## Zea mays LOC100216729, Chlorophyll a-b binding protein, chloroplastic

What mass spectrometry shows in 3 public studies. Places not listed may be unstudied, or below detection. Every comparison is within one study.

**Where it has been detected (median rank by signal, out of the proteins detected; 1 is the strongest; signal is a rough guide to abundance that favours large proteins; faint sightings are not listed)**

* leaf	rank 300 of 1400 (2 studies, 110 to 480)

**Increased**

* water stress vs well-watered — leaves of drought-sensitive popcorn inbred line L61 (Zea mays var. everta) — 5.5-fold (n=3)
* water stress vs well-watered — leaves of drought-tolerant popcorn inbred line L71 (Zea mays var. everta) — 2.9-fold (n=3)

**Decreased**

* PEG osmotic stress vs control in sensitive line — leaves of popcorn maize seedlings of the osmotic-sensitive inbred line 1877-3 — 13-fold (n=3)